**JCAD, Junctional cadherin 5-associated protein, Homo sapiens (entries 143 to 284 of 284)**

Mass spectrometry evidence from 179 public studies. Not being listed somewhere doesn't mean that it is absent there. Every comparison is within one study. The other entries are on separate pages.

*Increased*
- human Ff-I01 iPSCs differentiated into hepatocyte-like cells in 2D culture; day 7 of differentiation vs day 0 iPSCs: 8.8-fold (n=3)
- human Ff-I01 iPSCs differentiated into hepatocyte-like cells in 2D culture; day 9 of differentiation vs day 0 iPSCs: 2.3-fold (n=3)
- human Ff-I01 iPSCs differentiated into hepatocyte-like cells in 2D culture; day 11 of differentiation vs day 0 iPSCs: 3.6-fold (n=3); this study has 3 more such comparisons
- human PaTu-8902 pancreatic cancer cells; 5 uM brequinar (24 h) vs DMSO: 1.5-fold (n=3)
- human PaTu-8902 pancreatic cancer cells; 500 nM brequinar (7 days) vs DMSO: 2.4-fold (n=3)
- human PaTu-8902 pancreatic cancer cells; 5 uM brequinar (7 days) vs DMSO: 2.9-fold (n=3)
- human PC3 prostate cancer cells vs human RWPE-1 benign prostate epithelial cells; PC3 prostate cancer cells vs benign RWPE-1 cells, both in MEM: quantified only in PC3 (n=3)
- human U937 promonocytic cells; prostratin vs untreated: 1.3-fold (n=3)
- human WI-38 fibroblast cells; aging vs control: 2.4-fold

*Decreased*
- adrenal gland tissue from children; adrenocortical tumour vs normal adrenal tissue: 2.1-fold (n=32)
- cultured human cells (FamC set); Torin vs DMSO: 1.4-fold (n=4)
- adipocytes differentiated in culture from stromal vascular fraction cells of human subcutaneous adipose tissue; rosiglitazone vs solvent control: 2.3-fold (n=7)
- human HCT116 colorectal cancer cells; BRG1 knockout after 8 months vs early time point: 1.6-fold (n=2)
- human HEK293 wild-type cells; hypoxia (1% O2, 1 week) vs normoxia (21% O2): 1.6-fold (n=3)
- human HEK293T cells; MG132 vs DMSO in complete medium: 1.9-fold (n=4)
- human HEK293T cells; MG132 vs DMSO in cysteine-free medium: 1.9-fold (n=4)
- human iPSC-derived cardiomyocytes; day 60 vs day 5 of maturation, wild type: 4.2-fold (n=3)
- human iPSC-derived cardiomyocytes; day 60 vs day 5 of maturation, cTnC D65A mutant: 2.6-fold (n=3)
- immortalized human KM155C25 skeletal muscle satellite cells; differentiation day 2 (48 h) vs proliferating myoblasts (day -1): 1.5-fold (n=3)
- immortalized human KM155C25 skeletal muscle satellite cells; differentiation day 3 (72 h) vs proliferating myoblasts (day -1): 1.6-fold (n=3)
- immortalized human KM155C25 skeletal muscle satellite cells; differentiation day 4 (96 h) vs proliferating myoblasts (day -1): 1.4-fold (n=3)
- lung tissue of non-small cell lung cancer patients; lung tumor vs normal tumor-adjacent tissue: 3.2-fold (n=25)
- human MDA-MB-231 breast cancer cells; WEHI-092 (10 µM, 24 h) vs DMSO: 1.6-fold (n=5)
- human MDA-MB-231 breast cancer cells; WEHI-092 (24 h) vs DMSO: 1.6-fold (n=5)
- WHO grade I meningioma tumour tissue from patients; formalin-fixed paraffin-embedded vs fresh frozen preservation: 1.6-fold (n=8)
- human PANC-1 pancreatic cancer cells; RMC-7977 (168 h) vs DMSO: 1.6-fold (n=3)
- human POE Ewing sarcoma cells with doxycycline-inducible EWSR1-FLI1 shRNA; doxycycline-induced EWSR1-FLI1 knockdown vs untreated: 1.6-fold (n=3)
- human induced pluripotent stem cell-derived retinal pigment epithelium monolayers; 12 h after enzymatic dissociation vs undissociated monolayer: 1.3-fold (n=3)
- human induced pluripotent stem cell-derived retinal pigment epithelium monolayers; 48 h after enzymatic dissociation vs undissociated monolayer: 1.8-fold (n=3)
- human SH-SY5Y neuroblastoma cells; differentiation for 10 days vs undifferentiated, wild type: 1.8-fold (n=3)
- chromatin fraction of human U2OS cells; H2O2 (60 min) vs untreated: quantified only in untreated (n=4)
- human WERI-RB1 retinoblastoma cells; etoposide-resistant WERI-ETOR vs parental WERI-RB1: quantified only in WERI-RB1 (n=5)

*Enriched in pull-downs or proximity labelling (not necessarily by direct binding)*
- streptavidin pull-downs of biotinylated proteins from human HEK293 Flp-In T-REx cells expressing FLAG-TurboID constructs; RNPS1 RRM-TurboID vs NLS-TurboID control: quantified only in RNPS1 RRM (n=4)
- streptavidin pull-downs from human HLF hepatocellular carcinoma cells expressing doxycycline-induced BirA-tagged proteins; BirA-alpha-catenin pull-down vs BirA empty vector: quantified only in BirA-CTNNA1 (n=3)
- anti-FLAG pull-downs from human umbilical vein endothelial cells (HUVECs) transduced with adenovirus; FLAG-YAP S127A pull-down vs GFP control pull-down: 10-fold (n=3)
- streptavidin pull-downs of biotinylated proteins from human MRC-5/hTERT lung fibroblasts expressing TurboID fusions; TYK2-TurboID vs TurboID-GFP-NES, both with IFN-α2 for 20 min: 3.6-fold (n=3)
- streptavidin pull-downs of biotinylated proteins from human MRC-5/hTERT lung fibroblasts expressing TurboID fusions; TYK2-TurboID vs TurboID-GFP-NES, both with IFN-α2 for 120 min: 3.6-fold (n=3)
- streptavidin pull-downs from human U2OS Flp-In T-REx cells expressing TurboID fusions, induced with tetracycline for 24 h; TurboID-TAp53β pull-down vs TurboID alone: 7-fold (n=3)
- streptavidin pull-downs from human U2OS Flp-In T-REx cells expressing TurboID fusions, induced with tetracycline for 24 h; TurboID-TAp53γ pull-down vs TurboID alone: 2.6-fold (n=3)

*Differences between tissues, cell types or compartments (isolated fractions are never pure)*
- Homo sapiens A549 cells; late vs early endosomes, infected without amphotericin B: 3.4-fold lower (n=3)
- cortical brain tissue of healthy adult humans; isolated cerebral vessels vs bulk cortical tissue: 11-fold higher (n=4)
- Homo sapiens; fibroblasts vs iPSCs: 5.9-fold higher (n=3)
- Homo sapiens; foreskin fibroblasts vs H9 embryonic stem cells: 2.2-fold higher (n=3)
- Homo sapiens; foreskin fibroblasts vs HS980 embryonic stem cells: 2.4-fold higher (n=3)
- Homo sapiens foreskin fibroblasts; nuclear vs cytoplasmic fraction, mock-infected: 2.3-fold higher (n=3)
- Homo sapiens; islets vs exocrine tissue, non-pregnant: 2.2-fold lower (n=6)

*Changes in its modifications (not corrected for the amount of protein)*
- S1002 phosphorylation (Q9P266): differentiated human SGBS adipocytes at day 12; 2 µM rosiglitazone vs solvent control: quantified only in solvent (n=4)
- S1010 phosphorylation (Q9P266): human ML-1 cells; 10% serum (10 min) vs untreated: 14-fold lower (n=4)
- S1044 phosphorylation (Q9P266): human NCI-H358 lung cancer cells; MRTX1257 (72 h) vs DMSO: 1.5-fold lower (n=4)
- S1044 phosphorylation (Q9P266): human foreskin fibroblast HFF-1 cells; monkeypox virus infection (24 h) vs mock: 1.7-fold lower (n=5)
- S1044 phosphorylation (Q9P266): human OVCAR5 ovarian cancer cells; cisplatin for 24 h vs untreated, V5-CT45 cells: 3.2-fold lower (n=4)
- S1044 phosphorylation (Q9P266): differentiated human SGBS adipocytes at day 12; 2 µM rosiglitazone vs solvent control: 3.1-fold lower (n=4)
- S1123 phosphorylation (Q9P266): human pancreatic islets from an organ donor; semaglutide (100 nM) vs buffer with 10 mM glucose: 2-fold lower (n=4)
- S1123 phosphorylation (Q9P266): differentiated human SGBS adipocytes at day 12; 2 µM rosiglitazone vs solvent control: 25-fold lower (n=4)
- S1123 phosphorylation (Q9P266): differentiated human SGBS adipocytes at day 12 vs human SGBS preadipocytes; differentiated adipocytes (solvent) vs preadipocytes: 1.7-fold higher (n=4)
- S1130 phosphorylation (Q9P266): differentiated human SGBS adipocytes at day 12; 2 µM rosiglitazone vs solvent control: quantified only in solvent (n=4)
- S1156 phosphorylation (Q9P266): human PANC-1 pancreatic carcinoma cells; vvDD-IL2 vaccinia virus infection vs mock: 1.4-fold higher (n=4)
- S1194 phosphorylation (Q9P266): washed blood platelets from healthy adult volunteers; CRP-XL (10 µg/ml, 5 min) vs resting: 1.4-fold higher (n=5)
- S1194 phosphorylation (Q9P266): human D425 medulloblastoma cells; bFGF (50 ng/ml, 5 min) vs PBS, both with DMSO pretreatment: 1.4-fold higher (n=3)
- S1194 phosphorylation (Q9P266): human D425 medulloblastoma cells; bFGF (50 ng/ml, 5 min) vs PBS, both with Prostetin pretreatment: 1.6-fold higher (n=3)
- S1194 phosphorylation (Q9P266): human HMEC-1 microvascular endothelial cells; cardiac progenitor cell EVs (30 min) vs PBS: 2.2-fold higher (n=3)
- S1194 phosphorylation (Q9P266): human ML-1 cells; 10% serum (10 min) vs untreated: 3-fold higher (n=4)
- S1194 phosphorylation (Q9P266): human PANC-1 pancreatic carcinoma cells; vvDD-IL2 vaccinia virus infection vs mock: 1.6-fold higher (n=4)
- S1198 phosphorylation (Q9P266): differentiated human SGBS adipocytes at day 12; 2 µM rosiglitazone vs solvent control: 2.4-fold lower (n=4)
- S1198 phosphorylation (Q9P266): differentiated human SGBS adipocytes at day 12 vs human SGBS preadipocytes; differentiated adipocytes (solvent) vs preadipocytes: 1.8-fold lower (n=4)
- S1225 phosphorylation (Q9P266): human PC3 prostate cancer cells; 10 µM KBU2046 (4 h) vs vehicle: 1.5-fold higher (n=3)
- S1281 phosphorylation (Q9P266): human NCI-H358 lung cancer cells; MRTX1257 (72 h) vs DMSO: 2.4-fold lower (n=4)
- S1281 phosphorylation (Q9P266): human HaCaT cells; 10% serum (10 min) vs untreated: 64-fold higher (n=4)
- S1281 phosphorylation (Q9P266): human OVCAR-8 ovarian cancer cells; brigatinib (2.5 µM, 1 h) vs untreated: 1.8-fold lower (n=3)
- S1281 phosphorylation (Q9P266): human OVCAR-8 ovarian cancer cells; brigatinib (2.5 µM, 24 h) vs untreated: 1.7-fold lower (n=3)
- S1281 phosphorylation (Q9P266): human PANC-1 pancreatic carcinoma cells; vvDD-IL2 vaccinia virus infection vs mock: 1.5-fold lower (n=4)
- S1281 phosphorylation (Q9P266): differentiated human SGBS adipocytes at day 12; 2 µM rosiglitazone vs solvent control: 4.5-fold lower (n=4)
- S1304 phosphorylation (Q9P266): washed blood platelets from healthy adult volunteers; CRP-XL (10 µg/ml, 5 min) vs resting: 1.4-fold higher (n=5)
- S1304 phosphorylation (Q9P266): human HCT116 cells; Salmonella infection (30 min) vs uninfected: 1.6-fold higher (n=3)
- S1304 phosphorylation (Q9P266): human foreskin fibroblast HFF-1 cells; monkeypox virus infection (12 h) vs mock: 1.9-fold higher (n=5)
- S1304 phosphorylation (Q9P266): human ML-1 cells; 10% serum (10 min) vs untreated: 1.8-fold higher (n=4)
- S1304 phosphorylation (Q9P266): human pancreatic islets from an organ donor; GLP-1 (100 nM) vs buffer with 10 mM glucose: 1.6-fold lower (n=4)
- S1304 phosphorylation (Q9P266): differentiated human SGBS adipocytes at day 12; 2 µM rosiglitazone vs solvent control: 7.6-fold lower (n=4)
- S1307 phosphorylation (Q9P266): differentiated human SGBS adipocytes at day 12; 2 µM rosiglitazone vs solvent control: 7.5-fold lower (n=4)
- S1307 phosphorylation (Q9P266): differentiated human SGBS adipocytes at day 12 vs human SGBS preadipocytes; differentiated adipocytes (solvent) vs preadipocytes: quantified only in solvent (n=4)
- S1317 phosphorylation (Q9P266): human ML-1 cells; 10% serum (10 min) vs untreated: 4.2-fold lower (n=4)
- S1317 phosphorylation (Q9P266): human PANC-1 pancreatic carcinoma cells; vvDD-IL2 vaccinia virus infection vs mock: 2.1-fold lower (n=4)
- S1319 phosphorylation (Q9P266): human cardiac myocytes (HCM) in culture; 10% serum (10 min) vs untreated: 1.7-fold higher (n=4)
- S1319 phosphorylation (Q9P266): human PANC-1 pancreatic carcinoma cells; vvDD-IL2 vaccinia virus infection vs mock: 1.8-fold lower (n=4)
- S1319 phosphorylation (Q9P266): human RPE-1 retinal pigment epithelial cells; DYRK1A(WT)-SFB overexpression vs parental: 1.6-fold higher (n=4)
- S1321 phosphorylation (Q9P266): human HCT116 cells; Salmonella infection (30 min) vs uninfected: 1.6-fold lower (n=3)
- S1321 phosphorylation (Q9P266): human PANC-1 pancreatic carcinoma cells; vvDD-IL2 vaccinia virus infection vs mock: 1.5-fold lower (n=4)
- S1324 phosphorylation (Q9P266): human PANC-1 pancreatic carcinoma cells; vvDD-IL2 vaccinia virus infection vs mock: 1.7-fold lower (n=4)
- S1340 phosphorylation (Q9P266): differentiated human SGBS adipocytes at day 12; 2 µM rosiglitazone vs solvent control: 2.7-fold lower (n=4)
- S1340 phosphorylation (Q9P266): differentiated human SGBS adipocytes at day 12 vs human SGBS preadipocytes; differentiated adipocytes (solvent) vs preadipocytes: 2.5-fold higher (n=4)
- S185 phosphorylation (Q9P266): human A549 cells; HBSS starvation (1 h) vs fed DMEM: 4.2-fold higher (n=6)
- S185 phosphorylation (Q9P266): human ML-1 cells; 10% serum (10 min) vs untreated: 1.8-fold lower (n=4)
- S185 phosphorylation (Q9P266): human PANC-1 pancreatic carcinoma cells; vvDD-IL2 vaccinia virus infection vs mock: 1.6-fold lower (n=4)
- S200 phosphorylation (Q9P266): human pluripotent stem cells differentiating into cerebral organoids; 1 day vs 0 min of differentiation: 2.1-fold higher (n=4)
- S255 phosphorylation (Q9P266): human ML-1 cells; 10% serum (10 min) vs untreated: 1.8-fold lower (n=4)
- S255 phosphorylation (Q9P266): human PANC-1 pancreatic carcinoma cells; vvDD-IL2 vaccinia virus infection vs mock: 1.4-fold lower (n=4)
- S255 phosphorylation (Q9P266): differentiated human SGBS adipocytes at day 12; 2 µM rosiglitazone vs solvent control: 1.7-fold lower (n=4)
- S331 phosphorylation (Q9P266): differentiated human SGBS adipocytes at day 12 vs human SGBS preadipocytes; differentiated adipocytes (solvent) vs preadipocytes: quantified only in solvent (n=4)
- S371 phosphorylation (Q9P266): differentiated human SGBS adipocytes at day 12; 2 µM rosiglitazone vs solvent control: 4.7-fold lower (n=4)
- S400 phosphorylation (Q9P266): differentiated human SGBS adipocytes at day 12; 2 µM rosiglitazone vs solvent control: 7-fold lower (n=4)
- S542 and/or S543 phosphorylation (Q9P266): differentiated human SGBS adipocytes at day 12; 2 µM rosiglitazone vs solvent control: quantified only in solvent (n=4)
- S543 phosphorylation (Q9P266): human PANC-1 pancreatic carcinoma cells; vvDD-IL2 vaccinia virus infection vs mock: 1.5-fold lower (n=4)
- S678 phosphorylation (Q9P266): differentiated human SGBS adipocytes at day 12 vs human SGBS preadipocytes; differentiated adipocytes (solvent) vs preadipocytes: 26-fold lower (n=4)
- S680 phosphorylation (Q9P266): human RPE-1 retinal pigment epithelial cells; DYRK1A(WT)-SFB overexpression vs parental: 2.4-fold higher (n=4)
- S680 phosphorylation (Q9P266): human RPE-1 retinal pigment epithelial cells; kinase-dead DYRK1A(K188R)-SFB vs wild-type DYRK1A-SFB overexpression: 1.9-fold lower (n=4)
- S694 phosphorylation (Q9P266): human PANC-1 pancreatic carcinoma cells; vvDD-IL2 vaccinia virus infection vs mock: 1.5-fold lower (n=4)
- S694 and/or S696 phosphorylation (Q9P266): differentiated human SGBS adipocytes at day 12; 2 µM rosiglitazone vs solvent control: 5.6-fold lower (n=4)
- S694 and/or S696 phosphorylation (Q9P266): differentiated human SGBS adipocytes at day 12 vs human SGBS preadipocytes; differentiated adipocytes (solvent) vs preadipocytes: 2.9-fold higher (n=4)
- S696 phosphorylation (Q9P266): washed blood platelets from healthy adult volunteers; CRP-XL (10 µg/ml, 5 min) vs resting: 4.7-fold higher (n=5)
- S696 phosphorylation (Q9P266): human HaCaT cells; 10% serum (10 min) vs untreated: 2.2-fold lower (n=4)
- S723 phosphorylation (Q9P266): human cardiac myocytes (HCM) in culture; 10% serum (10 min) vs untreated: 8-fold higher (n=4)
- S755 phosphorylation (Q9P266): human coronary artery endothelial cells in culture; VEGFA (5 min) vs untreated: 3.9-fold higher (n=4)
- S755 phosphorylation (Q9P266): human HCT116 cells; Salmonella infection for 2 h vs 30 min: 1.6-fold lower (n=3)
- S755 phosphorylation (Q9P266): human OVCAR5 ovarian cancer cells; cisplatin for 24 h vs untreated, V5 control cells: 2.2-fold higher (n=4)
- S755 phosphorylation (Q9P266): human OVCAR5 ovarian cancer cells; cisplatin for 24 h vs untreated, V5-CT45 cells: 2.7-fold higher (n=4)
- S755 phosphorylation (Q9P266): human PANC-1 pancreatic carcinoma cells; vvDD-IL2 vaccinia virus infection vs mock: 1.5-fold lower (n=4)
- S755 phosphorylation (Q9P266): differentiated human SGBS adipocytes at day 12; 2 µM rosiglitazone vs solvent control: 3.4-fold lower (n=4)
- S757 phosphorylation (Q9P266): human NCI-H358 lung cancer cells; MRTX1257 (72 h) vs DMSO: 1.6-fold lower (n=4)
- S757 phosphorylation (Q9P266): human OVCAR5 ovarian cancer cells; cisplatin for 24 h vs untreated, V5 control cells: 2.4-fold higher (n=4)
- S757 phosphorylation (Q9P266): differentiated human SGBS adipocytes at day 12 vs human SGBS preadipocytes; differentiated adipocytes (solvent) vs preadipocytes: 7.4-fold lower (n=4)
- S770 phosphorylation (Q9P266): human ML-1 cells; 10% serum (10 min) vs untreated: 1.8-fold lower (n=4)
- S770 phosphorylation (Q9P266): human PANC-1 pancreatic carcinoma cells; vvDD-IL2 vaccinia virus infection vs mock: 1.6-fold lower (n=4)
- S770 phosphorylation (Q9P266): differentiated human SGBS adipocytes at day 12; 2 µM rosiglitazone vs solvent control: 3.5-fold lower (n=4)
- S837 phosphorylation (Q9P266): human HaCaT cells; 10% serum (10 min) vs untreated: 3.3-fold lower (n=4)
- S837 phosphorylation (Q9P266): human ML-1 cells; 10% serum (10 min) vs untreated: 1.8-fold lower (n=4)
- S837 phosphorylation (Q9P266): human PANC-1 pancreatic carcinoma cells; vvDD-IL2 vaccinia virus infection vs mock: 2.2-fold lower (n=4)
- S885 phosphorylation (Q9P266): human pancreatic islets from an organ donor; GLP-1 (100 nM) vs buffer with 10 mM glucose: 4.7-fold lower (n=4)
- S885 phosphorylation (Q9P266): differentiated human SGBS adipocytes at day 12; 2 µM rosiglitazone vs solvent control: 14-fold lower (n=4)
- S885 phosphorylation (Q9P266): differentiated human SGBS adipocytes at day 12 vs human SGBS preadipocytes; differentiated adipocytes (solvent) vs preadipocytes: 2.5-fold higher (n=4)
- S901 phosphorylation (Q9P266): differentiated human SGBS adipocytes at day 12 vs human SGBS preadipocytes; differentiated adipocytes (solvent) vs preadipocytes: quantified only in preadipocytes (n=4)
- S911 phosphorylation (Q9P266): differentiated human SGBS adipocytes at day 12; 2 µM rosiglitazone vs solvent control: 3.5-fold lower (n=4)
- S911 phosphorylation (Q9P266): differentiated human SGBS adipocytes at day 12 vs human SGBS preadipocytes; differentiated adipocytes (solvent) vs preadipocytes: 2.6-fold higher (n=4)
- S913 phosphorylation (Q9P266): human A549 cells; HBSS starvation (1 h) vs fed DMEM: 3.5-fold lower (n=6)
- S913 phosphorylation (Q9P266): human cardiac myocytes (HCM) in culture; 10% serum (10 min) vs untreated: 8.1-fold higher (n=4)
- S913 phosphorylation (Q9P266): differentiated human SGBS adipocytes at day 12; 2 µM rosiglitazone vs solvent control: 3.8-fold lower (n=4)
- S913 phosphorylation (Q9P266): differentiated human SGBS adipocytes at day 12 vs human SGBS preadipocytes; differentiated adipocytes (solvent) vs preadipocytes: 2.7-fold higher (n=4)
- S915 phosphorylation (Q9P266): human PANC-1 pancreatic carcinoma cells; vvDD-IL2 vaccinia virus infection vs mock: 1.5-fold higher (n=4)
- S915 phosphorylation (Q9P266): differentiated human SGBS adipocytes at day 12; 2 µM rosiglitazone vs solvent control: 3.7-fold lower (n=4)
- S915 phosphorylation (Q9P266): differentiated human SGBS adipocytes at day 12 vs human SGBS preadipocytes; differentiated adipocytes (solvent) vs preadipocytes: 2.4-fold higher (n=4)
- S931 phosphorylation (Q9P266): differentiated human SGBS adipocytes at day 12 vs human SGBS preadipocytes; differentiated adipocytes (solvent) vs preadipocytes: 32-fold lower (n=4)
- S983 phosphorylation (Q9P266): differentiated human SGBS adipocytes at day 12; 2 µM rosiglitazone vs solvent control: 1.9-fold lower (n=4)
- S983 phosphorylation (Q9P266): differentiated human SGBS adipocytes at day 12 vs human SGBS preadipocytes; differentiated adipocytes (solvent) vs preadipocytes: 6.6-fold lower (n=4)